# Slc25a26 – Mitochondrial S-adenosylmethionine carrier protein, Mus musculus

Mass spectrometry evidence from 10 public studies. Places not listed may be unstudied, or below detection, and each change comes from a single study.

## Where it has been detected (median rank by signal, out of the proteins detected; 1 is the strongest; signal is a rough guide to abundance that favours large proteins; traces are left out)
- brown adipose tissue | #2800 of 6000 (5 studies, 1900 to 4400)
- cardiomyocytes | #3300 of 5500 (1 study)
- adipose tissue | #3900 of 6500 (1 study)
- BV-2 cells | #4500 of 8100 (1 study)
- hepatoma cells | #5600 of 8600 (1 study)

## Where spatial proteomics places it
- mitochondrion | liver